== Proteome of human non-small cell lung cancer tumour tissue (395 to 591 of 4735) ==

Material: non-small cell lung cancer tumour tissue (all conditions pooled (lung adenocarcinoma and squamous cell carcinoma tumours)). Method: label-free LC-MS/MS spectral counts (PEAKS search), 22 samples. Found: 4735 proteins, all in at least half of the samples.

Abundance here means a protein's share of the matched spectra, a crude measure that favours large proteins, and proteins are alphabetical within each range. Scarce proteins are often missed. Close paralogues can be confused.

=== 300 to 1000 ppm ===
symbol,accession,protein_name
ACAT1,P24752,"Acetyl-CoA acetyltransferase, mitochondrial"
ACBD3,Q9H3P7,Golgi resident protein GCP60
ACTR1A,P61163,Alpha-centractin
AEBP1,Q8IUX7,Adipocyte enhancer-binding protein 1
AK2,P54819,"Adenylate kinase 2, mitochondrial"
ALDH7A1,P49419,Alpha-aminoadipic semialdehyde dehydrogenase
ANKFY1,Q9P2R3,Rabankyrin-5
ANXA11,P50995,Annexin A11
ANXA3,P12429,Annexin A3
AP2A2,O94973,AP-2 complex subunit alpha-2
APEX1,P27695,DNA repair nuclease/redox regulator APEX1
APOH,P02749,Beta-2-glycoprotein 1
ARCN1,P48444,Coatomer subunit delta
ARF4,P18085,ADP-ribosylation factor 4
ARHGDIA,P52565,Rho GDP-dissociation inhibitor 1
ASPH,Q12797,Aspartyl/asparaginyl beta-hydroxylase
ATL3,Q6DD88,Atlastin-3
ATP2B4,P23634,Plasma membrane calcium-transporting ATPase 4
ATP6V1B2,P21281,"V-type proton ATPase subunit B, brain isoform"
BGN,P21810,Biglycan
C1QBP,Q07021,"Complement component 1 Q subcomponent-binding protein, mitochondrial"
C1R,P00736,Complement C1r subcomponent
C4BPA,P04003,C4b-binding protein alpha chain
CALU,O43852,Calumenin
CAPZA1,P52907,F-actin-capping protein subunit alpha-1
CAPZA2,P47755,F-actin-capping protein subunit alpha-2
CAPZB,P47756,F-actin-capping protein subunit beta
CARS1,P49589,"Cysteine--tRNA ligase, cytoplasmic"
CAST,P20810,Calpastatin
CBR1,P16152,Carbonyl reductase [NADPH] 1
CCAR2,Q8N163,Cell cycle and apoptosis regulator protein 2
CKAP5,Q14008,Cytoskeleton-associated protein 5
CLIC4,Q9Y696,Chloride intracellular channel protein 4
COL1A1,P02452,Collagen alpha-1(I) chain
COMT,P21964,Catechol O-methyltransferase
COPE,O14579,Coatomer subunit epsilon
CPNE3,O75131,Copine-3
CS,O75390,"Citrate synthase, mitochondrial"
CSDE1,O75534,Cold shock domain-containing protein E1
CSTB,P04080,Cystatin-B
CTSC,P53634,Dipeptidyl peptidase 1
DDOST,P39656,Dolichyl-diphosphooligosaccharide--protein glycosyltransferase 48 kDa subunit
DDX17,Q92841,Probable ATP-dependent RNA helicase DDX17
DDX5,P17844,Probable ATP-dependent RNA helicase DDX5
DDX6,P26196,Probable ATP-dependent RNA helicase DDX6
DHX15,O43143,ATP-dependent RNA helicase DHX15
DIAPH1,O60610,Protein diaphanous homolog 1
DLD,P09622,"Dihydrolipoyl dehydrogenase, mitochondrial"
DNAJC13,O75165,DnaJ homolog subfamily C member 13
DPP3,Q9NY33,Dipeptidyl peptidase 3
DPYD,Q12882,Dihydropyrimidine dehydrogenase [NADP(+)]
DYSF,O75923,Dysferlin
ECH1,Q13011,"Delta(3,5)-Delta(2,4)-dienoyl-CoA isomerase, mitochondrial"
ECPAS,Q5VYK3,Proteasome adapter and scaffold protein ECM29
EEF1D,P29692,Elongation factor 1-delta
EIF2S1,P05198,Eukaryotic translation initiation factor 2 subunit 1
EIF2S3,P41091,Eukaryotic translation initiation factor 2 subunit 3
EIF3B,P55884,Eukaryotic translation initiation factor 3 subunit B
EIF3C,Q99613,Eukaryotic translation initiation factor 3 subunit C
EMC1,Q8N766,ER membrane protein complex subunit 1
EML4,Q9HC35,Echinoderm microtubule-associated protein-like 4
EPHX1,P07099,Epoxide hydrolase 1
ERP44,Q9BS26,Endoplasmic reticulum resident protein 44
ESD,P10768,S-formylglutathione hydrolase
ESYT2,A0FGR8,Extended synaptotagmin-2
EVPL,Q92817,Envoplakin
FAM120A,Q9NZB2,Constitutive coactivator of PPAR-gamma-like protein 1
FARSB,Q9NSD9,Phenylalanine--tRNA ligase beta subunit
FBP1,P09467,"Fructose-1,6-bisphosphatase 1"
FERMT2,Q96AC1,Fermitin family homolog 2
FGA,P02671,Fibrinogen alpha chain
FH,P07954,"Fumarate hydratase, mitochondrial"
FKBP1A,P62942,Peptidyl-prolyl cis-trans isomerase FKBP1A
FKBP4,Q02790,Peptidyl-prolyl cis-trans isomerase FKBP4
FUBP1,Q96AE4,Far upstream element-binding protein 1
GAA,P10253,Lysosomal alpha-glucosidase
GARS1,P41250,Glycine--tRNA ligase
GDI1,P31150,Rab GDP dissociation inhibitor alpha
GNB2,P62879,Guanine nucleotide-binding protein G(I)/G(S)/G(T) subunit beta-2
GOT1,P17174,"Aspartate aminotransferase, cytoplasmic"
GOT2,P00505,"Aspartate aminotransferase, mitochondrial"
GRHPR,Q9UBQ7,Glyoxylate reductase/hydroxypyruvate reductase
GTF2I,P78347,General transcription factor II-I
HCFC1,P51610,Host cell factor 1
HK3,P52790,Hexokinase-3
HNRNPA3,P51991,Heterogeneous nuclear ribonucleoprotein A3
HNRNPR,O43390,Heterogeneous nuclear ribonucleoprotein R
HNRNPUL1,Q9BUJ2,Heterogeneous nuclear ribonucleoprotein U-like protein 1
IFI16,Q16666,Gamma-interferon-inducible protein 16
IMPDH2,P12268,Inosine-5'-monophosphate dehydrogenase 2
IQGAP2,Q13576,Ras GTPase-activating-like protein IQGAP2
ITGAM,P11215,Integrin alpha-M
ITGB2,P05107,Integrin beta-2
ITIH2,P19823,Inter-alpha-trypsin inhibitor heavy chain H2
JUP,P14923,Junction plakoglobin
KARS1,Q15046,Lysine--tRNA ligase
KNG1,P01042,Kininogen-1
KRT17,Q04695,"Keratin, type I cytoskeletal 17"
LAMB1,P07942,Laminin subunit beta-1
LGALS3BP,Q08380,Galectin-3-binding protein
LMAN2,Q12907,Vesicular integral-membrane protein VIP36
LONP1,P36776,"Lon protease homolog, mitochondrial"
LRBA,P50851,Lipopolysaccharide-responsive and beige-like anchor protein
LUM,P51884,Lumican
MAP1B,P46821,Microtubule-associated protein 1B
MARS1,P56192,"Methionine--tRNA ligase, cytoplasmic"
MDH1,P40925,"Malate dehydrogenase, cytoplasmic"
MOGS,Q13724,Mannosyl-oligosaccharide glucosidase
MRC1,P22897,Macrophage mannose receptor 1
MRC2,Q9UBG0,C-type mannose receptor 2
MX1,P20591,Interferon-induced GTP-binding protein Mx1
MYH10,P35580,Myosin-10
MYL12B/MYL12A,O14950,Myosin regulatory light chain 12B
MYO1C,O00159,Unconventional myosin-Ic
NAGK,Q9UJ70,N-acetyl-D-glucosamine kinase
NANS,Q9NR45,N-acetylneuraminate-9-phosphate synthase
NAPA,P54920,Alpha-soluble NSF attachment protein
NARS1,O43776,"Asparagine--tRNA ligase, cytoplasmic"
NIBAN2,Q96TA1,Protein Niban 2
NME1,P15531,Nucleoside diphosphate kinase A
NUP155,O75694,Nuclear pore complex protein Nup155
OLA1,Q9NTK5,Obg-like ATPase 1
PA2G4,Q9UQ80,Proliferation-associated protein 2G4
PAFAH1B1,P43034,Platelet-activating factor acetylhydrolase IB subunit beta
PAK2,Q13177,Serine/threonine-protein kinase PAK 2
PARK7,Q99497,Parkinson disease protein 7
PCYOX1,Q9UHG3,Prenylcysteine oxidase 1
PDLIM5,Q96HC4,PDZ and LIM domain protein 5
PDXK,O00764,Pyridoxal kinase
PEBP1,P30086,Phosphatidylethanolamine-binding protein 1
PFKP,Q01813,"ATP-dependent 6-phosphofructokinase, platelet type"
PHB2,Q99623,Prohibitin-2
PLIN3,O60664,Perilipin-3
PML,P29590,Protein PML
PPA2,Q9H2U2,"Inorganic pyrophosphatase 2, mitochondrial"
PPL,O60437,Periplakin
PRDX4,Q13162,Peroxiredoxin-4
PRDX5,P30044,"Peroxiredoxin-5, mitochondrial"
PRELP,P51888,Prolargin
PREP,P48147,Prolyl endopeptidase
PRKCSH,P14314,Glucosidase 2 subunit beta
PSMA1,P25786,Proteasome subunit alpha type-1
PSMA7,O14818,Proteasome subunit alpha type-7
PSMC2,P35998,26S proteasome regulatory subunit 7
PSMC3,P17980,26S proteasome regulatory subunit 6A
PSMC4,P43686,26S proteasome regulatory subunit 6B
PSMC5,P62195,26S proteasome regulatory subunit 8
PSMD11,O00231,26S proteasome non-ATPase regulatory subunit 11
PSMD13,Q9UNM6,26S proteasome non-ATPase regulatory subunit 13
PSME2,Q9UL46,Proteasome activator complex subunit 2
PTK7,Q13308,Inactive tyrosine-protein kinase 7
PTPN6,P29350,Tyrosine-protein phosphatase non-receptor type 6
PYGL,P06737,"Glycogen phosphorylase, liver form"
QARS1,P47897,Glutamine--tRNA ligase
RAB14,P61106,Ras-related protein Rab-14
RARS1,P54136,"Arginine--tRNA ligase, cytoplasmic"
RBBP4,Q09028,Histone-binding protein RBBP4
RCC2,Q9P258,Protein RCC2
RECQL,P46063,ATP-dependent DNA helicase Q1
RPL5,P46777,Large ribosomal subunit protein uL18
RPLP2,P05387,Large ribosomal subunit protein P2
RPS3A,P61247,Small ribosomal subunit protein eS1
RUVBL1,Q9Y265,RuvB-like 1
SCFD1,Q8WVM8,Sec1 family domain-containing protein 1
SEC24C,P53992,Protein transport protein Sec24C
SEPTIN11,Q9NVA2,Septin-11
SEPTIN2,Q15019,Septin-2
SEPTIN7,Q16181,Septin-7
SEPTIN9,Q9UHD8,Septin-9
SERPINB6,P35237,Serpin B6
SFPQ,P23246,"Splicing factor, proline- and glutamine-rich"
SLC4A1,P02730,Band 3 anion transport protein
SPTA1,P02549,"Spectrin alpha chain, erythrocytic 1"
SRP72,O76094,Signal recognition particle subunit SRP72
SRRM2,Q9UQ35,Serine/arginine repetitive matrix protein 2
STAB1,Q9NY15,Stabilin-1
STIP1,P31948,Stress-induced-phosphoprotein 1
TFRC,P02786,Transferrin receptor protein 1
THBS2,P35442,Thrombospondin-2
TMPO,P42167,"Lamina-associated polypeptide 2, isoforms beta/gamma"
TNPO1,Q92973,Transportin-1
TNS3,Q68CZ2,Tensin-3
TPM4,P67936,Tropomyosin alpha-4 chain
TRIM25,Q14258,E3 ubiquitin/ISG15 ligase TRIM25
TTR,P02766,Transthyretin
TUBB6,Q9BUF5,Tubulin beta-6 chain
TWF2,Q6IBS0,Twinfilin-2
TXNRD1,Q16881,"Thioredoxin reductase 1, cytoplasmic"
UBA2,Q9UBT2,SUMO-activating enzyme subunit 2
UFL1,O94874,E3 UFM1-protein ligase 1
UQCRC2,P22695,"Cytochrome b-c1 complex subunit 2, mitochondrial"
USP14,P54578,Ubiquitin carboxyl-terminal hydrolase 14
USP7,Q93009,Ubiquitin carboxyl-terminal hydrolase 7
USP9X,Q93008,Ubiquitin carboxyl-terminal hydrolase 9X
VWF,P04275,von Willebrand factor
YWHAB,P31946,14-3-3 protein beta/alpha
ZYX,Q15942,Zyxin